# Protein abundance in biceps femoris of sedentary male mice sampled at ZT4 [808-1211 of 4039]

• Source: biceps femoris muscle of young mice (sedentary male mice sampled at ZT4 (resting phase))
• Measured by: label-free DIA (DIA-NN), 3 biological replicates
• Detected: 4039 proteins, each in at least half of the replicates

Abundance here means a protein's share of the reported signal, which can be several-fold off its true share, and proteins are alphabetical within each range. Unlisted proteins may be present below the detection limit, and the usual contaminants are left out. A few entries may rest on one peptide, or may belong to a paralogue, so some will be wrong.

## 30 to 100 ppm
symbol	accession
Aamdc	Q8R0P4
Aarsd1	Q3THG9
Abcc1	O35379
Acad9	Q8JZN5
Ahsa1	Q8BK64
Aimp1	P31230
Akr7a2	Q8CG76
Apip	Q9WVQ5
Arih1	Q9Z1K5
Birc6	O88738
Blmh	Q8R016
Calu	O35887
Capn2	O08529
Capn3	Q64691
Cbr1	P48758
Cdc42	P60766
Cmya5	E9QLJ0
Cops2	P61202
Crkl	P47941
Csrp3	P50462
Czib	Q8BHG2
Dbt	P53395
Ddx5	Q61656
Diaph1	O08808
Dst	S4R1P5
Eef1b	O70251
Eif2s3x	Q9Z0N1
Eif3f	Q9DCH4
Fam162a	Q9D6U8
Fn3k	Q9ER35
Fundc2	Q9D6K8
Gm20547	B8JJN0
Gpcpd1	Q8C0L9
H2aj	Q8R1M2
Hbs1l	Q69ZS7
Hint2	Q9D0S9
Ide	Q8CGB9
Isca2	Q9DCB8
Isoc1	Q91V64
Lactb2	Q99KR3
Lgalsl	Q8VED9
Lrrc20	Q8CI70
Mlip	Q5FW52
Mpc1	P63030
Mthfd1	Q922D8
Nap1l4	B7ZNL2
Ndufb6	Q3UIU2
Ndufb7	Q9CR61
Nrap	Q80XB4
Pdia6	Q3TJL8
Pfkfb1	P70266
Pgd	Q9DCD0
Pitrm1	Q8K411
Plpbp	Q9Z2Y8
Ppa1	Q9D819
Ppp1r12b	A6H644
Prx	O55103
Psap	Q61207
Psmc3	O88685
Psmd14	O35593
Ptrh2	Q8R2Y8
Q61649	Q61649
Rab7a	P51150
Rpia	P47968
Rpl30	P62889
Rpl31	P62900
Rpl34	Q9D1R9
Rpn1	Q91YQ5
Rps2	P25444
Rps23	P62267
Rps5	P97461
Rtcb	Q99LF4
S100a10	P08207
Scn4b	Q7M729
Sgcd	P82347
Sirt5	Q8K2C6
Slc25a5	P51881
Slc37a4	A0A1L1SUI3
Spag9	B8X349
Sptbn1	Q62261
Suclg2	Q9Z2I8
Sumo2	P61957
Syncrip	Q7TMK9
Sypl1	Q3TVX7
Thop1	Q8C1A5
Tpbgl	Q8C013
Tpd52l2	Q9CYZ2
Ubac1	Q8VDI7
Ufc1	Q9CR09
Usp5	P56399
Vamp2	P63044
Vcpip1	Q8CDG3

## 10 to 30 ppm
gene	accession
Abcb6	Q9DC29
Abcc9	P70170
Abce1	P61222
Acad12	D3Z7X0
Acadsb	Q9DBL1
Acly	Q91V92
Acsl3	Q9CZW4
Actg1	F8WGM8
Actg2	A0A0U1RQ96
Actn4	P57780
Add3	Q3UNK1
Adipoq	Q60994
Adk	P55264
Agpat1	O35083
Agpat3	Q9D517
Ahnak2	A0A7N9VR94
Ak3	Q9WTP7
Akap1	O08715
Akr1a1	Q9JII6
Alkbh3	Q8K1E6
Amacr	O09174
Anpep	P97449
Anxa3	O35639
Anxa4	P97429
Aoc3	O70423
Ap2b1	Q9DBG3
Apod	P51910
Apoh	Q01339
Apoo	Q9DCZ4
Apool	Q78IK4
Aprt	P08030
Arf3/Arf1	P61205
Arl8b	Q9CQW2
Atg7	A0A0A0MQN4
Atic	Q9CWJ9
Atp1a1	Q8VDN2
Atp1b3	P97370
Atp5mc2/Atp5mc3/Atp5mc1	P56383
Bag1	Q60739
Bag3	Q9JLV1
Bola2	Q8BGS2
Bphl	Q8R164
Cab39	Q06138
Cacybp	Q9CXW3
Cap2	Q9CYT6
Cavin2	Q63918
Cct8	P42932
Cd81	P35762
Cdnf	Q8CC36
Chordc1	Q9D1P4
Col3a1	Q8BKY2
Col4a1	P02463
Colgalt1	Q8K297
Cops4	O88544
Cops5	O35864
Cops6	O88545
Cops7a	Q9CZ04
Coq10a	A0A1W2P7G5
Coq3	Q8BMS4
Coq6	Q8R1S0
Coro6	Q920M5
Cox17	P56394
Cp	Q61147
Cpa3	P15089
Creld1	Q91XD7
Crip1	P63254
Cse1l	Q9ERK4
Cst3	P21460
Ctdnep1	Q3TP92
Ctsb	P10605
Cul3	Q9JLV5
Cul5	Q9D5V5
Dab2	P98078
Dag1	Q62165
Dcakd	Q8BHC4
Dctn1	O08788
Dctn2	Q99KJ8
Dcun1d2	Q8BZJ7
Ddost	O54734
Ddx1	Q91VR5
Ddx3y	Q62095
Dhrs4	Q99LB2
Dhx9	A0A087WPL5
Dnaja4	Q9JMC3
Dpp3	Q99KK7
Dpysl2	O08553
Dusp23	Q6NT99
Dync1li1	Q8R1Q8
Dynll2	Q9D0M5
Ecpas	Q6PDI5
Ehd3	Q9QXY6
Eif1	P48024
Eif2s1	Q6ZWX6
Eif3a	P23116
Eif3k	Q9DBZ5
Eif4b	Q8BGD9
Eif4e	P63073
Eif4g1	E9PVC5
Emc1	Q8C7X2
Endog	O08600
Erp44	Q9D1Q6
Farsa	Q8C0C7
Fech	P22315
Fgg	Q8VCM7
Flna	Q8BTM8
Fmod	P50608
Fnta	Q61239
Fxyd1	Q9Z239
Gdi1	P50396
Glo1	Q9CPU0
Gm27029	A2A4P4
Gnb2	P62880
Gng12	Q9DAS9
Gnpda1	O88958
Gpx1	P11352
Gstz1	Q9WVL0
Hbat1	Q61287
Hnrnpab	Q99020
Hnrnpc	Q9Z204
Hnrnpl	Q3UMT7
Hnrnpu	Q8VEK3
Homer1	Q9Z2Y3
Hsd17b8	P50171
Hspa12b	Q9CZJ2
Hsph1	Q61699
Huwe1	Q7TMY8
Iars1	Q8BU30
Ilk	O55222
Impa1	Q3U5R8
Inmt	P40936
Itgb1	P09055
Khdrbs1	Q60749
Klhl31	G3X9D8
Larp1	Q6ZQ58
Lcp1	Q61233
Lmcd1	Q8VEE1
Lmnb2	P21619
Lmod3	E9QA62
Loxl1	P97873
Lrpap1	P55302
Lrrc59	Q922Q8
Macroh2a1	Q9QZQ8
Manf	Q9CXI5
Maob	Q8BW75
Map2k1	P31938
Map2k4	P47809
Map3k20	Q3TRG2
Mapk14	P47811
Mat2a	Q3THS6
Mavs	Q8VCF0
Mccc1	Q99MR8
Mfap2	P55002
Mfap5	Q9QZJ6
Mob2	Q8VI63
Mospd1	Q8VEL0
Mrc1	Q61830
Mri1	Q9CQT1
Msrb3	Q8BU85
mt-Nd3	P03899
Mtco1	P00397
Mtnd1	P03888
Mvp	Q9EQK5
Mydgf	Q9CPT4
Myh7b	A2AQP0
Myo1c	Q9WTI7
Myoz2	Q9JJW5
Mypn	Q5DTJ9
Nceh1	Q8BLF1
Ndufaf1	Q9CWX2
Ndufb1	P0DN34
Nedd4	P46935
Nefh	P19246
Nefm	A0A0R4J036
Nek7	Q9ES74
Nid2	O88322
Nol3	Q9D1X0
Nos1	F8WGF2
Npepl1	Q6NSR8
Nploc4	A0A991EQV5
Nsun2	Q1HFZ0
Nt5c3a	Q9D020
Nucb1	Q02819
Nudt2	P56380
Nudt3	Q9JI46
Ogt	Q8CGY8
Opa1	Q8BK99
Pa2g4	P50580
Pabpc4	A3KFU5
Pafah1b1	P63005
Pafah1b2	Q61206
Paics	Q9DCL9
Palld	Q9ET54
Pdcd5	P56812
Pdcd6	P12815
Pdcd6ip	Q9WU78
Pdp1	Q3UV70
Pea15	Q62048
Pepd	Q11136
Pfdn5	Q9WU28
Pgls	Q9CQ60
Pigk	Q9CXY9
Pkia	P63248
Plaa	P27612
Plg	P20918
Plin4	A0A571BEC9
Pls3	Q99K51
Pmpca	Q9DC61
Pon3	Q62087
Ppa2	Q91VM9
Ppib	P24369
Ppid	Q9CR16
Ppm1a	P49443
Ppp1ca	P62137
Ppp1r14c	Q8R4S0
Ppp2r2a	Q6P1F6
Ppp2r3a	G3X9E8
Ppp3cb	A0A6B9EQU3
Prkaa2	Q8BRK8
Prkag1	O54950
Psma4	Q9R1P0
Psma7	Q9Z2U0
Psmd12	Q9D8W5
Psmd13	Q9WVJ2
Psmd5	Q8BJY1
Ptges2	Q8BWM0
Ptp4a2	O70274
Ptpn11	P35235
Q61934	Q61934
Rab14	Q91V41
Rab18	P35293
Rab1a	P62821
Rab2a	P53994
Rab5c	P35278
Rac1	P63001
Rad23a	P54726
Ranbp2	Q9ERU9
Rasa4	Q6PFQ7
Rbm38	Q62176
Rcsd1	Q3UZA1
Rmdn1	Q9DCV4
Rnf123	Q5XPI3
Rpl10a	A0A3B2WBL1
Rpl13	P47963
Rpl14	Q9CWK0
Rpl15	Q9CZM2
Rpl18a	P62717
Rpl22	P67984
Rpl23a	P62751
Rpl27	P61358
Rpl3l	E9PWZ3
Rpl4	Q9D8E6
Rpl8	P62918
Rps14	P62264
Rps15a	P62245
Rps18	P62270
Rps19	Q9CZX8
Rps26	P62855
Rps8	P62242
Rsu1	Q01730
Sbk2	P0C5K1
Sec22b	O08547
Sec61b	Q9CQS8
Seh1l	Q8R2U0
Septin8	Q8CHH9
Sfpq	Q8VIJ6
Sgcb	P82349
Sh3kbp1	Q8R550
Shmt2	Q9CZN7
Slc12a2	P55012
Slc25a20	Q9Z2Z6
Smox	Q99K82
Smyd2	Q8R5A0
Snd1	Q78PY7
Snx2	Q9CWK8
Sorbs2	A0A0S3CWK3
Sord	Q64442
Ssbp1	Q8R2K3
Ssr4	Q62186
St13	Q99L47
Stbd1	Q8C7E7
Strn3	Q9ERG2
Sugt1	Q9CX34
Svil	A0A1B0GS91
Sypl2	O89104
Taldo1	Q93092
Tbrg4	Q91YM4
Tefm	Q5SSK3
Tfrc	Q62351
Tgfbi	P82198
Timm13	P62075
Timm50	Q9D880
Tmco1	Q921L3
Tmem233	A0A0A0MQE1
Tmpo	Q3TNH0
Tpp1	O89023
Tspan8	Q8R3G9
Tubb2a	Q7TMM9
Txlnb	Q8VBT1
Txnl1	Q8CDN6
Uba3	Q8C878
Ube2d3	Q9D7F5
Ube2g2	P60605
Uchl5	Q9WUP7
Uggt1	Q6P5E4
Usp13	Q5BKP2
Usp47	Q8BY87
Vma22	Q8VE99
Vps35	Q9EQH3
Vwa8	Q8CC88
Wbp2	P97765
Xirp2	Q4U4S6
Ywhab	Q9CQV8